Triple QxxK/R motif-containing protein (TRIQK), Sus scrofa [A0A287AL49]

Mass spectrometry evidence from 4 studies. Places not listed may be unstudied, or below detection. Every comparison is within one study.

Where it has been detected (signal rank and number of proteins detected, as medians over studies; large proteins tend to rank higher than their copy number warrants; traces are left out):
- pancreas	rank 880 of 6900 (1 study)
- pancreatic ductal organoids	rank 2200 of 8300 (1 study)
- lung	rank 2700 of 6100 (1 study)
- ileum	rank 2300 of 3300 (1 study)